**Clostridioides difficile CD630_24470, Histidine triad (HIT) protein**

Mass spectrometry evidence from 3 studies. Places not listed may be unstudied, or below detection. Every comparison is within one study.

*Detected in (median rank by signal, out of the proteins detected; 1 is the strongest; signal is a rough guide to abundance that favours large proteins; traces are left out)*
cultured cells (Clostridioides difficile with Agathobacter rectalis): #310 of 1700 (1 study)
cultured cells: #370 of 1700 (2 studies, 290 to 450)

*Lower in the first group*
spores of Clostridioides difficile 630 vs vegetative cells of Clostridioides difficile 630 grown in culture; spores vs vegetative cells: 2.9x (n=3)